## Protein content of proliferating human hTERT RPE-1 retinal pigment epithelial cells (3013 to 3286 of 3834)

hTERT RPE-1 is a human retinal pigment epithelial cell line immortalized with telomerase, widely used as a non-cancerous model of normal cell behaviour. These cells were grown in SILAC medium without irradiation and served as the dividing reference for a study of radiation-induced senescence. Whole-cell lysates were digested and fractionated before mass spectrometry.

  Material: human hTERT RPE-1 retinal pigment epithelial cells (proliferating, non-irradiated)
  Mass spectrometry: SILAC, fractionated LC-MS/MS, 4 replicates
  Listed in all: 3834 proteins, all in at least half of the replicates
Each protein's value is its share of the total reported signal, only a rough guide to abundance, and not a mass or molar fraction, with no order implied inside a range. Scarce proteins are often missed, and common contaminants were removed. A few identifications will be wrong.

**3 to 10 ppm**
Mth938 domain-containing protein (AAMDC); Actin-binding LIM protein 1 (ABLIM1); Costars family protein ABRACL (ABRACL); BRISC complex subunit Abraxas 2 (ABRAXAS2); Medium-chain acyl-CoA ligase ACSF2, mitochondrial (ACSF2); Beta-actin-like protein 2 (ACTBL2); Activity-dependent neuroprotector homeobox protein (ADNP); Protein ELYS (AHCTF1); Adenylate kinase 4, mitochondrial (AK4); RAC-alpha serine/threonine-protein kinase (AKT1); Anaphase-promoting complex subunit 1 (ANAPC1); Ankyrin-1 (ANK1); Ankyrin-2 (ANK2); Serine/threonine-protein phosphatase 6 regulatory ankyrin repeat subunit A (ANKRD28); Anthrax toxin receptor 2 (ANTXR2); AP-3 complex subunit sigma-1 (AP3S1).
Brefeldin A-inhibited guanine nucleotide-exchange protein 2 (ARFGEF2); Argininosuccinate lyase (ASL); Phospholipid-transporting ATPase IG (ATP11C); Polyamine-transporting ATPase 13A3 (ATP13A3); Transcriptional regulator ATRX (ATRX); Galactosylgalactosylxylosylprotein 3-beta-glucuronosyltransferase 3 (B3GAT3); Dehydrogenase/reductase SDR family member 6 (BDH2); Ribosome biogenesis protein BMS1 homolog (BMS1); BCL2/adenovirus E1B 19 kDa protein-interacting protein 3-like (BNIP3L/BNIP3); BLOC-1-related complex subunit 7 (BORCS7); UPF0449 protein C19orf25 (C19orf25); Calcium/calmodulin-dependent protein kinase type IV (CAMK4); Probable cysteine--tRNA ligase, mitochondrial (CARS2); Caveolae-associated protein 2 (CAVIN2); Coiled-coil domain-containing protein 134 (CCDC134); CDK5 regulatory subunit-associated protein 3 (CDK5RAP3).
Centrosomal protein of 55 kDa (CEP55); Ceramide synthase 2 (CERS2); Chromosome alignment-maintaining phosphoprotein 1 (CHAMP1); Charged multivesicular body protein 5 (CHMP5); Chondroitin sulfate glucuronyltransferase (CHPF2); CLIP-associating protein 1 (CLASP1); Chloride channel CLIC-like protein 1 (CLCC1); CB1 cannabinoid receptor-interacting protein 1 (CNRIP1); Conserved oligomeric Golgi complex subunit 6 (COG6); Conserved oligomeric Golgi complex subunit 8 (COG8); COMM domain-containing protein 10 (COMMD10); Coronin-2B (CORO2B); Cytochrome c oxidase subunit 7A2-like, mitochondrial (COX7A2L); Crooked neck-like protein 1 (CRNKL1); Casein kinase I isoform alpha (CSNK1A1); Protein CUSTOS (CUSTOS).
Protein CutA (CUTA); Cytochrome b5 (CYB5A); Plasma membrane ascorbate-dependent reductase CYBRD1 (CYBRD1); Cytochrome c1, heme protein, mitochondrial (CYC1); Cytochrome P450 20A1 (CYP20A1); DCN1-like protein 5 (DCUN1D5); Short-chain dehydrogenase/reductase 3 (DHRS3); Dehydrogenase/reductase SDR family member 4 (DHRS4); Protein diaphanous homolog 3 (DIAPH3); Dihydrolipoyl dehydrogenase, mitochondrial (DLD); Disks large homolog 5 (DLG5); Dystrophin (DMD); Dedicator of cytokinesis protein 5 (DOCK5); Dual specificity protein phosphatase 23 (DUSP23); Nondiscriminating glutamyl-tRNA synthetase EARS2, mitochondrial (EARS2); Probable RNA-binding protein EIF1AD (EIF1AD).
Elongin-A (ELOA); Echinoderm microtubule-associated protein-like 1 (EML1); Ephrin type-B receptor 2 (EPHB2); ESF1 homolog (ESF1); Exocyst complex component 3 (EXOC3); Exosome complex component RRP4 (EXOSC2); Exosome complex component RRP40 (EXOSC3); Exostosin-like 2 (EXTL2); Fatty acid desaturase 3 (FADS3); Protein FAM3C (FAM3C); Protein FAM91A1 (FAM91A1); Protein FAM98B (FAM98B); FAST kinase domain-containing protein 2, mitochondrial (FASTKD2); F-BAR domain only protein 2 (FCHO2); Acidic fibroblast growth factor intracellular-binding protein (FIBP); Peptidyl-prolyl cis-trans isomerase FKBP7 (FKBP7).
Formin-like protein 3 (FMNL3); Protein farnesyltransferase subunit beta (FNTB); Gamma-aminobutyric acid receptor subunit alpha-1 (GABRA1); Large ribosomal subunit protein mL64 (GADD45GIP1); Polypeptide N-acetylgalactosaminyltransferase 10 (GALNT10); Golgi to ER traffic protein 4 homolog (GET4); ADP-ribosylation factor-binding protein GGA2 (GGA2); Gap junction alpha-1 protein (GJA1); Dihydroxyacetone phosphate acyltransferase (GNPAT); Glycerol-3-phosphate dehydrogenase 1-like protein (GPD1L); Glutathione S-transferase Mu 1 (GSTM1/GSTM4); General transcription factor 3C polypeptide 4 (GTF3C4); Intracellular hyaluronan-binding protein 4 (HABP4); Hydroxyacylglutathione hydrolase, mitochondrial (HAGH); Haloacid dehalogenase-like hydrolase domain-containing 5 (HDHD5); Lymphoid-specific helicase (HELLS).
3-hydroxyisobutyryl-CoA hydrolase, mitochondrial (HIBCH); Huntingtin-interacting protein 1-related protein (HIP1R); Hyaluronan mediated motility receptor (HMMR); Huntingtin (HTT); Interferon-induced protein with tetratricopeptide repeats 3 (IFIT3); Immunoglobulin-binding protein 1 (IGBP1); Inositol polyphosphate 1-phosphatase (INPP1); Importin-13 (IPO13); Pre-mRNA-splicing factor ISY1 homolog (ISY1); E3 ubiquitin-protein ligase Itchy homolog (ITCH); Junctional adhesion molecule C (JAM3); Lysine-specific histone demethylase 1A (KDM1A); 3-ketodihydrosphingosine reductase (KDSR); Kinase D-interacting substrate of 220 kDa (KIDINS220); Kinesin-like protein KIF1B (KIF1B); Kinesin-like protein KIF2C (KIF2C).
Kelch-like protein 22 (KLHL22/KLHDC8A/KLHDC8B); Protein LBH (LBH); LEM domain-containing protein 2 (LEMD2); VIP36-like protein (LMAN2L); E3 ubiquitin-protein ligase LRSAM1 (LRSAM1); Large subunit GTPase 1 homolog (LSG1); Protein LZIC (LZIC); Dual specificity mitogen-activated protein kinase kinase 3 (MAP2K3); Multiple coagulation factor deficiency protein 2 (MCFD2); Enoyl-[acyl-carrier-protein] reductase, mitochondrial (MECR); Mediator of RNA polymerase II transcription subunit 1 (MED1); Methyltransferase-like 26 (METTL26); Monoglyceride lipase (MGLL); Mitochondrial intermediate peptidase (MIPEP); Muskelin (MKLN1); Myeloid leukemia factor 2 (MLF2).
Protein ENL (MLLT1); Motile sperm domain-containing protein 2 (MOSPD2); DNA-3-methyladenine glycosylase (MPG); Myelin protein zero-like protein 1 (MPZL1); Large ribosomal subunit protein uL16m (MRPL16); Large ribosomal subunit protein uL22m (MRPL22); Large ribosomal subunit protein bL32m (MRPL32); Large ribosomal subunit protein mL44 (MRPL44); Large ribosomal subunit protein mL49 (MRPL49); Large ribosomal subunit protein bL9m (MRPL9); Small ribosomal subunit protein uS10m (MRPS10); Small ribosomal subunit protein uS11m (MRPS11); Myotrophin (MTPN); Unconventional myosin-X (MYO10); N-alpha-acetyltransferase 30 (NAA30); Nicastrin (NCSTN).
NADH dehydrogenase [ubiquinone] 1 alpha subcomplex subunit 7 (NDUFA7); NADH dehydrogenase [ubiquinone] 1 alpha subcomplex assembly factor 2 (NDUFAF2); NADH dehydrogenase [ubiquinone] 1 beta subcomplex subunit 4 (NDUFB4); Negative elongation factor A (NELFA); Negative elongation factor C/D (NELFCD); Protein NipSnap homolog 1 (NIPSNAP1); Notchless protein homolog 1 (NLE1); Nicotinamide/nicotinic acid mononucleotide adenylyltransferase 1 (NMNAT1); Glycylpeptide N-tetradecanoyltransferase 2 (NMT2); Glucocorticoid receptor (NR3C1); GTPase NRas (NRAS); Ribosome biogenesis protein NSA2 homolog (NSA2); 5'(3')-deoxyribonucleotidase, cytosolic type (NT5C); 5'-nucleotidase domain-containing protein 3 (NT5DC3); Acyl-coenzyme A diphosphatase NUDT19 (NUDT19); Protein odr-4 homolog (ODR4).
tRNA N6-adenosine threonylcarbamoyltransferase (OSGEP); Oligosaccharyltransferase complex subunit OSTC (OSTC); Prolyl 3-hydroxylase 1 (P3H1); Phenazine biosynthesis-like domain-containing protein (PBLD); Pericentriolar material 1 protein (PCM1); 3-phosphoinositide-dependent protein kinase 1 (PDPK1/PDPK2P); Pyruvate dehydrogenase phosphatase regulatory subunit, mitochondrial (PDPR); p53 and DNA damage-regulated protein 1 (PDRG1); Phosphatidylinositol 5-phosphate 4-kinase type-2 gamma (PIP4K2C); Pleckstrin homology domain-containing family A member 5 (PLEKHA5); Patatin-like phospholipase domain-containing protein 6 (PNPLA6); DNA polymerase delta subunit 2 (POLD2); DNA-directed RNA polymerase I subunit RPA2 (POLR1B); Proteasome maturation protein (POMP); Peptidyl-prolyl cis-trans isomerase E (PPIE); Peptidyl-prolyl cis-trans isomerase F, mitochondrial (PPIF).
Protein phosphatase 1B (PPM1B); E3 ubiquitin-protein ligase PPP1R11 (PPP1R11); Protein phosphatase 1 regulatory subunit 12C (PPP1R12C); Protein phosphatase 1 regulatory subunit 21 (PPP1R21); U4/U6 small nuclear ribonucleoprotein Prp31 (PRPF31); Protein PRR14L (PRR14L); Proteasome subunit beta type-7 (PSMB7); Proline-serine-threonine phosphatase-interacting protein 2 (PSTPIP2); Queuine tRNA-ribosyltransferase catalytic subunit 1 (QTRT1); Ras-related protein Rab-13 (RAB13); Ran-binding protein 9 (RANBP9); Ras GTPase-activating protein 2 (RASA2); RNA-binding protein 15 (RBM15); RNA-binding protein 5 (RBM5); Retinol-binding protein 1 (RBP1); RNA 3'-terminal phosphate cyclase-like protein (RCL1).
Regulator of G-protein signaling 10 (RGS10); Transforming protein RhoA (RHOA); 2-iminobutanoate/2-iminopropanoate deaminase (RIDA); Receptor-interacting serine/threonine-protein kinase 1 (RIPK1); Regulator of microtubule dynamics protein 3 (RMDN3); Roundabout homolog 1 (ROBO1); Large ribosomal subunit protein uL16 (RPL10); Ribonuclease P protein subunit p30 (RPP30); Regulatory-associated protein of mTOR (RPTOR); Ras-related GTP-binding protein C (RRAGC/RRAGD); Ribonucleoside-diphosphate reductase subunit M2 B (RRM2B); Arginine/serine-rich coiled-coil protein 2 (RSRC2); RWD domain-containing protein 4 (RWDD4); Protein Smaug homolog 2 (SAMD4B); SR-related and CTD-associated factor 4 (SCAF4); Retinoid-inducible serine carboxypeptidase (SCPEP1).
Secernin-2 (SCRN2); Sialate O-acetylesterase (SIAE); Nucleotide exchange factor SIL1 (SIL1); Mitochondrial carnitine/acylcarnitine carrier protein (SLC25A20); Long-chain fatty acid transport protein 4 (SLC27A4); Mothers against decapentaplegic homolog 4 (SMAD4); Stromal membrane-associated protein 2 (SMAP2); SWI/SNF-related matrix-associated actin-dependent regulator of chromatin subfamily A containing DEAD/H box 1 (SMARCAD1); SWI/SNF-related matrix-associated actin-dependent regulator of chromatin subfamily B member 1 (SMARCB1); Nonsense-mediated mRNA decay factor SMG8 (SMG8); Synaptosomal-associated protein 29 (SNAP29); Sorting nexin-27 (SNX27); Splicing regulatory glutamine/lysine-rich protein 1 (SREK1); SLIT-ROBO Rho GTPase-activating protein 2B (SRGAP2B/SRGAP2C/SRGAP2); SRSF protein kinase 2 (SRPK2); Cohesin subunit SA-1 (STAG1).
Double-stranded RNA-binding protein Staufen homolog 2 (STAU2); Starch-binding domain-containing protein 1 (STBD1); Stanniocalcin-2 (STC2); Serine/threonine-protein kinase 10 (STK10); Serine/threonine-protein kinase 26 (STK26); Syntaxin-2 (STX2); Syntaxin-4 (STX4); Syntaxin-5 (STX5); Syntaxin-binding protein 5 (STXBP5); Transforming acidic coiled-coil-containing protein 3 (TACC3); Deoxyribonuclease TATDN1 (TATDN1); TBC1 domain family member 10A (TBC1D10A); TBC1 domain family member 17 (TBC1D17); TBC1 domain family member 24 (TBC1D24); TBC1 domain family member 2B (TBC1D2B); TBC1 domain family member 8B (TBC1D8B).
TRPM8 channel-associated factor 2 (TCAF2); Transcription factor A, mitochondrial (TFAM); Transcription factor Dp-1 (TFDP1); Transforming growth factor-beta-induced protein ig-h3 (TGFBI); THO complex subunit 5 (THOC5); Mitochondrial import inner membrane translocase subunit Tim29 (TIMM29); Transmembrane 7 superfamily member 3 (TM7SF3); Transmembrane 9 superfamily member 1 (TM9SF1); Calcium load-activated calcium channel (TMCO1); Transmembrane protein 205 (TMEM205); Transmembrane protein 245 (TMEM245); Transmembrane protein with metallophosphoesterase domain (TMPPE); Transportin-2 (TNPO2); Apoptosis-stimulating of p53 protein 2 (TP53BP2); Trafficking protein particle complex subunit 13 (TRAPPC13); Cdc42-interacting protein 4 (TRIP10).
CCA tRNA nucleotidyltransferase 1, mitochondrial (TRNT1); Ubiquitin-conjugating enzyme E2 J1 (UBE2J1); Ubiquitin-like protein 5 (UBL5); Ubiquitin-like protein 7 (UBL7); UBX domain-containing protein 4 (UBXN4); Ubiquitin carboxyl-terminal hydrolase 8 (USP8); U3 small nucleolar RNA-associated protein 18 homolog (UTP18); Spermatogenesis-defective protein 39 homolog (VIPAS39); VPS35 endosomal protein-sorting factor-like (VPS35L); Vacuolar protein sorting-associated protein 52 homolog (VPS52); Wolframin (WFS1); WD repeat domain phosphoinositide-interacting protein 2 (WIPI2); Pre-mRNA-splicing factor SYF1 (XAB2); Exportin-4 (XPO4); Transcriptional repressor protein YY1 (YY1/YY2); Zinc finger CCCH domain-containing protein 4 (ZC3H4).
MYND-type zinc finger-containing chromatin reader ZMYND8 (ZMYND8); DBIRD complex subunit ZNF326 (ZNF326).